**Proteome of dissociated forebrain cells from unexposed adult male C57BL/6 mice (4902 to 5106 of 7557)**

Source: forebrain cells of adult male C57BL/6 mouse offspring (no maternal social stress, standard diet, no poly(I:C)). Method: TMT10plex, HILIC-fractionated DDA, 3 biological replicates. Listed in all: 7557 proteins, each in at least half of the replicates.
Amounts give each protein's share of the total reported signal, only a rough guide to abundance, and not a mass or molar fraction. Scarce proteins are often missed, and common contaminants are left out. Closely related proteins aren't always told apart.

| rank | gene | name | abundance (ppm) |
| --- | --- | --- | --- |
| 4902 | Fbxo6 | F-box only protein 6 | 23 |
| 4903 | Afg3l1 | Mitochondrial inner membrane m-AAA protease component AFG3L1 | 23 |
| 4904 | Zmym3 | Zinc finger MYM-type protein 3 | 23 |
| 4905 | Snrpb | Small nuclear ribonucleoprotein-associated protein B | 23 |
| 4906 | Myo5b | Unconventional myosin-Vb | 23 |
| 4907 | Pigg | Phosphatidylinositol glycan anchor biosynthesis, class G | 23 |
| 4908 | Plgrkt | Plasminogen receptor (KT) | 23 |
| 4909 | Ankrd29 | Ankyrin repeat domain 29 | 23 |
| 4910 | Commd2 | COMM domain-containing protein 2 | 23 |
| 4911 | Synpo | Synaptopodin | 23 |
| 4912 | Pptc7 | Protein phosphatase PTC7 homolog | 23 |
| 4913 | Camkk2 | Calcium/calmodulin-dependent protein kinase kinase 2 | 23 |
| 4914 | Mgat5 | Alpha-1,6-mannosylglycoprotein 6-beta-N-acetylglucosaminyltransferase A | 23 |
| 4915 | B9d1 | B9 domain-containing protein 1 | 23 |
| 4916 | Mrps23 | Small ribosomal subunit protein mS23 | 23 |
| 4917 | Dimt1 | Dimethyladenosine transferase | 23 |
| 4918 | Bckdk | Branched-chain alpha-ketoacid dehydrogenase kinase | 23 |
| 4919 | Tmem41b | Transmembrane protein 41B | 23 |
| 4920 | Wwc1 | Protein KIBRA | 23 |
| 4921 | Eng | Endoglin | 23 |
| 4922 | Clvs1 | Clavesin-1 | 23 |
| 4923 | Arhgap26 | Rho GTPase-activating protein 26 | 23 |
| 4924 | Shank2 | SH3 and multiple ankyrin repeat domains protein 2 | 23 |
| 4925 | Tspo | Translocator protein | 23 |
| 4926 | Cryba4 | Beta-crystallin A4 | 23 |
| 4927 | Cldnd1 | Claudin domain-containing protein 1 | 23 |
| 4928 | Zfhx3 | Zinc finger homeobox protein 3 | 23 |
| 4929 | Pank1/Pank3 | Pantothenate kinase 1 | 23 |
| 4930 | Dennd1a | DENN domain-containing protein 1A | 23 |
| 4931 | Ccdc9 | Coiled-coil domain-containing protein 9 | 23 |
| 4932 | Bloc1s1 | Biogenesis of lysosome-related organelles complex 1 subunit 1 | 23 |
| 4933 | Nol3 | Nucleolar protein 3 | 23 |
| 4934 | Syt3 | Synaptotagmin-3 | 23 |
| 4935 | Mrpl12 | Large ribosomal subunit protein bL12m | 23 |
| 4936 | Aff4 | AF4/FMR2 family member 4 | 23 |
| 4937 | Mphosph10 | U3 small nucleolar ribonucleoprotein protein MPP10 | 23 |
| 4938 | Mrpl58 | Large ribosomal subunit protein mL62 | 23 |
| 4939 | Anapc2 | Anaphase-promoting complex subunit 2 | 23 |
| 4940 | Echdc2 | Enoyl-CoA hydratase domain-containing protein 2, mitochondrial | 23 |
| 4941 | Tanc1 | Protein TANC1 | 23 |
| 4942 | Pym1 | Partner of Y14 and mago | 23 |
| 4943 | Reep2 | Receptor expression-enhancing protein 2 | 23 |
| 4944 | Mdc1 | Mediator of DNA damage checkpoint protein 1 | 23 |
| 4945 | Trappc13 | Trafficking protein particle complex subunit 13 | 22 |
| 4946 | Fntb | Protein farnesyltransferase subunit beta | 22 |
| 4947 | Xpc | DNA repair protein complementing XP-C cells homolog | 22 |
| 4948 | Dhrs3 | Short-chain dehydrogenase/reductase 3 | 22 |
| 4949 | Nfyc | Nuclear transcription factor Y subunit gamma | 22 |
| 4950 | Rimoc1 | RAB7A-interacting MON1-CCZ1 complex subunit 1 | 22 |
| 4951 | Thoc6 | THO complex subunit 6 homolog | 22 |
| 4952 | Gng11 | Guanine nucleotide-binding protein G(I)/G(S)/G(O) subunit gamma-11 | 22 |
| 4953 | Gale | UDP-glucose 4-epimerase | 22 |
| 4954 | Fgf12 | Fibroblast growth factor 12 | 22 |
| 4955 | Fut11 | GDP-fucose protein O-fucosyltransferase 4 | 22 |
| 4956 | Rgcc | Regulator of cell cycle RGCC | 22 |
| 4957 | Q9CPS8 | Small membrane A-kinase anchor protein | 22 |
| 4958 | Cactin | Splicing factor Cactin | 22 |
| 4959 | Gjb1 | Gap junction beta-1 protein | 22 |
| 4960 | Iqcn | IQ domain-containing protein N | 22 |
| 4961 | Tssc4 | U5 small nuclear ribonucleoprotein TSSC4 | 22 |
| 4962 | Grin1 | Glutamate receptor ionotropic, NMDA 1 | 22 |
| 4963 | Yipf4 | Protein YIPF4 | 22 |
| 4964 | Rab32 | Ras-related protein Rab-32 | 22 |
| 4965 | Slc37a4 | Solute carrier family 37 (glucose-6-phosphate transporter), member 4 | 22 |
| 4966 | Tia1 | Cytotoxic granule associated RNA binding protein TIA1 | 22 |
| 4967 | Synpo2 | Synaptopodin-2 | 22 |
| 4968 | Rpe | Ribulose-phosphate 3-epimerase | 22 |
| 4969 | Slc22a17 | Solute carrier family 22 member 17 | 22 |
| 4970 | Atg4c | Cysteine protease ATG4C | 22 |
| 4971 | Arhgef17 | Rho guanine nucleotide exchange factor 17 | 22 |
| 4972 | Chuk | Inhibitor of nuclear factor kappa-B kinase subunit alpha | 22 |
| 4973 | Phyh | Phytanoyl-CoA dioxygenase, peroxisomal | 22 |
| 4974 | Med12 | Mediator of RNA polymerase II transcription subunit 12 | 22 |
| 4975 | Efr3b | Protein EFR3 homolog B | 22 |
| 4976 | Khdc4 | KH homology domain-containing protein 4 | 22 |
| 4977 | Pkia | cAMP-dependent protein kinase inhibitor alpha | 22 |
| 4978 | Fn1 | Fibronectin | 22 |
| 4979 | Gmppb | Mannose-1-phosphate guanylyltransferase catalytic subunit beta | 22 |
| 4980 | Fer | Tyrosine-protein kinase Fer | 22 |
| 4981 | Ccdc127 | Coiled-coil domain-containing protein 127 | 22 |
| 4982 | Xaf1 | XIAP-associated factor 1 | 22 |
| 4983 | Dnttip1 | Deoxynucleotidyltransferase terminal-interacting protein 1 | 22 |
| 4984 | Zcchc24 | Zinc finger CCHC domain-containing protein 24 | 22 |
| 4985 | Tifa | TRAF-interacting protein with FHA domain-containing protein A | 22 |
| 4986 | Abl2 | Tyrosine-protein kinase ABL2 | 22 |
| 4987 | Eif2b4 | Translation initiation factor eIF2B subunit delta | 22 |
| 4988 | Plch2 | 1-phosphatidylinositol 4,5-bisphosphate phosphodiesterase eta-2 | 22 |
| 4989 | Dnmt3a | DNA (cytosine-5)-methyltransferase 3A | 22 |
| 4990 | Ptprb | Receptor-type tyrosine-protein phosphatase beta | 22 |
| 4991 | Phf5a | PHD finger-like domain-containing protein 5A | 22 |
| 4992 | Dnajb13 | DnaJ homolog subfamily B member 13 | 22 |
| 4993 | Odr4 | Protein odr-4 homolog | 22 |
| 4994 | Pde5a | cGMP-specific 3',5'-cyclic phosphodiesterase | 22 |
| 4995 | Tnrc6b | Trinucleotide repeat-containing gene 6B protein | 22 |
| 4996 | Zgpat | Zinc finger CCCH-type with G patch domain-containing protein | 22 |
| 4997 | Traf3 | TNF receptor-associated factor 3 | 22 |
| 4998 | Txndc9 | Thioredoxin domain-containing protein 9 | 22 |
| 4999 | Pikfyve | 1-phosphatidylinositol 3-phosphate 5-kinase | 22 |
| 5000 | Clcn4 | H(+)/Cl(-) exchange transporter 4 | 22 |
| 5001 | Ddx31 | ATP-dependent DNA helicase DDX31 | 22 |
| 5002 | Crppa | D-ribitol-5-phosphate cytidylyltransferase | 22 |
| 5003 | Cyth4 | Cytohesin-4 | 22 |
| 5004 | Las1l | Ribosomal biogenesis protein LAS1L | 22 |
| 5005 | Vps37b | Vacuolar protein sorting-associated protein 37B | 22 |
| 5006 | Rbpj | Recombining binding protein suppressor of hairless | 22 |
| 5007 | Fmn2 | Formin-2 | 22 |
| 5008 | F8a1 | 40-kDa huntingtin-associated protein | 22 |
| 5009 | Ncoa2 | Nuclear receptor coactivator 2 | 22 |
| 5010 | Camkk1 | Calcium/calmodulin-dependent protein kinase kinase 1 | 22 |
| 5011 | Kctd4 | BTB/POZ domain-containing protein KCTD4 | 22 |
| 5012 | Rbms1 | RNA-binding motif, single-stranded-interacting protein 1 | 22 |
| 5013 | Nipa1 | Magnesium transporter NIPA1 | 22 |
| 5014 | Shroom4 | Protein Shroom4 | 22 |
| 5015 | Rhob | Rho-related GTP-binding protein RhoB | 22 |
| 5016 | Mrpl4 | Large ribosomal subunit protein uL4m | 21 |
| 5017 | Stx16 | Syntaxin-16 | 21 |
| 5018 | Taok2 | Serine/threonine-protein kinase TAO2 | 21 |
| 5019 | Slc30a3 | Probable proton-coupled zinc antiporter SLC30A3 | 21 |
| 5020 | Pctp | Phosphatidylcholine transfer protein | 21 |
| 5021 | Enpp5 | Ectonucleotide pyrophosphatase/phosphodiesterase family member 5 | 21 |
| 5022 | Ptprj | Receptor-type tyrosine-protein phosphatase eta | 21 |
| 5023 | Agbl4 | Cytosolic carboxypeptidase 6 | 21 |
| 5024 | Pfdn1 | Prefoldin subunit 1 | 21 |
| 5025 | Tbc1d22a | TBC1 domain family member 22A | 21 |
| 5026 | Crygn | Gamma-crystallin N | 21 |
| 5027 | Timm23 | Mitochondrial import inner membrane translocase subunit Tim23 | 21 |
| 5028 | Msrb2 | Methionine-R-sulfoxide reductase B2, mitochondrial | 21 |
| 5029 | Ptar1 | Protein prenyltransferase alpha subunit repeat containing 1 | 21 |
| 5030 | Med24 | Mediator of RNA polymerase II transcription subunit 24 | 21 |
| 5031 | Nbeal1 | Neurobeachin like 1 | 21 |
| 5032 | Ca12 | Carbonic anhydrase 12 | 21 |
| 5033 | Slu7 | Pre-mRNA-splicing factor SLU7 | 21 |
| 5034 | Hsd17b7 | 3-keto-steroid reductase/17-beta-hydroxysteroid dehydrogenase 7 | 21 |
| 5035 | Mtfp1 | Mitochondrial fission process protein 1 | 21 |
| 5036 | Gtf3c6 | General transcription factor 3C polypeptide 6 | 21 |
| 5037 | Cox7a2l | Cytochrome c oxidase subunit 7A2-like, mitochondrial | 21 |
| 5038 | Gria1 | Glutamate receptor 1 | 21 |
| 5039 | Gjc2 | Gap junction gamma-2 protein | 21 |
| 5040 | Yap1 | Transcriptional coactivator YAP1 | 21 |
| 5041 | Wwc2 | Protein WWC2 | 21 |
| 5042 | Nfkbia | NF-kappa-B inhibitor alpha | 21 |
| 5043 | Qsox2 | Sulfhydryl oxidase 2 | 21 |
| 5044 | Ndufa3 | NADH dehydrogenase [ubiquinone] 1 alpha subcomplex subunit 3 | 21 |
| 5045 | Btbd17 | BTB/POZ domain-containing protein 17 | 21 |
| 5046 | Agap1 | Arf-GAP with GTPase, ANK repeat and PH domain-containing protein 1 | 21 |
| 5047 | Flywch1 | FLYWCH-type zinc finger-containing protein 1 | 21 |
| 5048 | Kat6a | Histone acetyltransferase KAT6A | 21 |
| 5049 | Nin | Ninein | 21 |
| 5050 | Usp54 | Ubiquitin carboxyl-terminal hydrolase 54 | 21 |
| 5051 | Omg | Oligodendrocyte-myelin glycoprotein | 21 |
| 5052 | Lrsam1 | E3 ubiquitin-protein ligase LRSAM1 | 21 |
| 5053 | Ttc33 | Tetratricopeptide repeat protein 33 | 21 |
| 5054 | Alox5ap | Arachidonate 5-lipoxygenase-activating protein | 21 |
| 5055 | Cops7b | COP9 signalosome complex subunit 7b | 21 |
| 5056 | Hypk | Huntingtin-interacting protein K | 21 |
| 5057 | Bccip | BRCA2 and CDKN1A-interacting protein | 21 |
| 5058 | Cfap210 | Cilia- and flagella- associated protein 210 | 21 |
| 5059 | Il6st | Interleukin-6 receptor subunit beta | 21 |
| 5060 | Tmem67 | Meckelin | 21 |
| 5061 | Hcn1 | Potassium/sodium hyperpolarization-activated cyclic nucleotide-gated channel 1 | 21 |
| 5062 | Rrp9 | U3 small nucleolar RNA-interacting protein 2 | 21 |
| 5063 | Rpl22l1 | Ribosomal protein eL22-like 1 | 21 |
| 5064 | Fam210b | Protein FAM210B, mitochondrial | 21 |
| 5065 | Ipo8 | Importin-8 | 21 |
| 5066 | Ndst1 | Bifunctional heparan sulfate N-deacetylase/N-sulfotransferase 1 | 21 |
| 5067 | Rsph3b/Rsph3a | Radial spoke head protein 3 homolog B | 21 |
| 5068 | Pcbp4 | Poly(rC)-binding protein 4 | 21 |
| 5069 | Pam16 | Mitochondrial import inner membrane translocase subunit TIM16 | 21 |
| 5070 | Rsbn1 | Lysine-specific demethylase 9 | 21 |
| 5071 | Riox2 | Ribosomal oxygenase 2 | 21 |
| 5072 | Ttc9 | Tetratricopeptide repeat protein 9A | 21 |
| 5073 | Ogfod1 | Prolyl 3-hydroxylase OGFOD1 | 21 |
| 5074 | Zfx | Zinc finger X-chromosomal protein | 21 |
| 5075 | Gm21992 | RNA-binding protein 14 | 21 |
| 5076 | Rft1 | Man(5)GlcNAc(2)-PP-dolichol translocation protein RFT1 | 21 |
| 5077 | Habp4 | Intracellular hyaluronan-binding protein 4 | 21 |
| 5078 | Klc3 | Kinesin light chain 3 | 21 |
| 5079 | Tmppe | Transmembrane protein with metallophosphoesterase domain | 21 |
| 5080 | Sh3bp1 | SH3 domain-binding protein 1 | 21 |
| 5081 | Poc5 | Centrosomal protein POC5 | 21 |
| 5082 | Mtnd1 | NADH-ubiquinone oxidoreductase chain 1 | 21 |
| 5083 | Slco1a4 | Solute carrier organic anion transporter family member 1A4 | 21 |
| 5084 | Crlf3 | Cytokine receptor-like factor 3 | 21 |
| 5085 | Man1a1 | Mannosyl-oligosaccharide 1,2-alpha-mannosidase IA | 20 |
| 5086 | Cracd | Capping protein-inhibiting regulator of actin dynamics | 20 |
| 5087 | Lsm14b | Protein LSM14 homolog B | 20 |
| 5088 | Utp14a | U3 small nucleolar RNA-associated protein 14 homolog A | 20 |
| 5089 | Pecr | Peroxisomal trans-2-enoyl-CoA reductase | 20 |
| 5090 | Pou2f1 | POU domain, class 2, transcription factor 1 | 20 |
| 5091 | Aldh1a2 | Retinal dehydrogenase 2 | 20 |
| 5092 | Rbm3 | RNA-binding protein 3 | 20 |
| 5093 | Sult1c2 | Sulfotransferase 1C2 | 20 |
| 5094 | Ptbp3 | Polypyrimidine tract-binding protein 3 | 20 |
| 5095 | Trmt2a | tRNA (uracil-5-)-methyltransferase homolog A | 20 |
| 5096 | Cemip2 | Cell surface hyaluronidase | 20 |
| 5097 | Mkrn2 | E3 ubiquitin-protein ligase makorin-2 | 20 |
| 5098 | Mrpl18 | Large ribosomal subunit protein uL18m | 20 |
| 5099 | Pom121 | Nuclear envelope pore membrane protein POM 121 | 20 |
| 5100 | Tor1a | Torsin-1A | 20 |
| 5101 | Arl13b | ADP-ribosylation factor-like protein 13B | 20 |
| 5102 | Fto | Alpha-ketoglutarate-dependent dioxygenase FTO | 20 |
| 5103 | Dync2i1 | Cytoplasmic dynein 2 intermediate chain 1 | 20 |
| 5104 | Gfod1 | Glucose-fructose oxidoreductase domain-containing protein 1 | 20 |
| 5105 | Mcm6 | DNA replication licensing factor MCM6 | 20 |
| 5106 | Syvn1 | E3 ubiquitin-protein ligase synoviolin | 20 |